**Chlorocebus sabaeus GNL2 (Nucleolar GTP-binding protein 2)**

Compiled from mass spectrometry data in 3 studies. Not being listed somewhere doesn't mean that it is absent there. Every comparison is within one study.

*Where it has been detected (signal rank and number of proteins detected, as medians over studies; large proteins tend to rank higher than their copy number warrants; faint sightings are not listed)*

- COS-7 cells | rank 2000 of 7900 (1 study)
- Vero E6 cells (Chlorocebus sabaeus with Severe acute respiratory syndrome coronavirus 2) | rank 1700 of 5200 (2 studies, 520 to 2800)
- Vero E6 cells | rank 2000 of 5100 (2 studies, 1000 to 3000)